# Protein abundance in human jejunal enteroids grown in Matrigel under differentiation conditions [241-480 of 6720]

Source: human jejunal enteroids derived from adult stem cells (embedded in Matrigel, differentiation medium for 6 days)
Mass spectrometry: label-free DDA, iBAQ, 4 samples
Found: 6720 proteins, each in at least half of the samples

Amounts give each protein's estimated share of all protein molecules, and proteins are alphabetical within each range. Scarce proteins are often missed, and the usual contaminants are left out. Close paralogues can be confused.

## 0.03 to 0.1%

ACAA2
ACLY
ACP1
Acta2
ACTN1
ACTR3
ADIRF
AHCY
AK1
AK2
ALDH3A2
ANP32E
ANXA11
APEX1
APMAP
AQP5
ARHGDIA
ATIC
ATP1A1
ATP1B1
ATP5ME
ATP5PD
C8orf82
CAP1
CAPN1
CAPZB
CAT
CBX3
CCT4
CCT5
CCT7
CCT8
CDC42EP5
CDIPT
CLDN2
CLTC
CNDP2
COMT
Copz1
COX5B
CS
CTNNA1
CTNNB1
CTSZ
CYB5A
CYB5R3
CYP2S1
DARS1
DBI
DCTPP1
DCXR
DDX39B
DSTN
ECH1
EEF1B2
EFHD2
EIF2S1
EIF3F
EIF5A/EIF5AL1
ELAVL1
EMD
EPPK1
ERH
ERO1A
ESD
ETFA
ETFB
EXOSC4
EXOSC6
EZR
FDPS
FLNB
FSCN1
G3BP1
GLO1
GLRX5
GNAI2
Gnb1
GNG12
GOT1
GSN
GSTO1
H2AX/H2AC1
H2az1
H3-3a/H3-5
H3-7
HADH
HADHA
HEXB
HLA-C
HMGB1/HMGB1P1
HNRNPF
HNRNPH3
HNRNPU
HSD17B4
HSD17B8
HSPA1B/HSPA1A
HSPA9
HSPG2
IDH1
IDH2
IER3IP1
Ilf2
IMP3
IQGAP1
ITGA6
KPNB1
LMAN2
LRPPRC
Lsm3
MACROH2A1
MDH1
MLEC
MOGS
MRPL12
MRPL43
MT-ATP6
MTCH2
MUC1
MVP
MYH14
NARS1
NCL
NDUFA4
NDUFB4
NDUFS3
NDUFS7
NIT1
NME1
NPM1
OAT
PABPC1/PABPC3
PAICS
PDCD6
PDHB
PDIA4
PDLIM1
PDLIM4
PFKL
PFKP
PLEC
PNP
PPA1
Ppp1cb
PPP2R1A
PRKCSH
PROCR
PSAP
Psma5
PSMA6
PSMA7
PSMB2
PSMB5
PSME2
PTBP1
Ptges3
PYCARD
Rab14
RAB2A
Rac1/Rac3
RAD23B
RAP1B/RAP1BL
RBM14
RPL10
Rpl11
RPL13A
Rpl15
RPL18
RPL21
Rpl23a
Rpl24
Rpl27
Rpl30
RPL32
RPL36
RPL4
RPL5
RPL6
RPL9
RPN1
RPS10
Rps15a
RPS16
Rps17
Rps18
RPS21
Rps24
RPS26/RPS26P11
RPS3A
RPS4X
Rps7
RUVBL2
S100A10
S100A14
S100A16
SDC1
SEC22B
SERBP1
SERPINB6
SET
SFN
SI
SLC25A1
SLC25A3
SLC67A1
SND1
Snrpb/Snrpn
Snrpd1
Snrpd3
Snrpe
SRI
Srsf1
SRSF7
SSR1
STOML2
STT3A
Sumo2
SYNCRIP
TAF15
TALDO1
TECR
TESK2
TKT
TMEM30B
TMEM97
TPD52
TPM3
TSPO
TTLL12
TUFM
UBE2N
UQCR10
UQCRC1
UQCRC2
UQCRH/UQCRHL
VARS1
VAT1
VIL1
XRCC6
Ywhag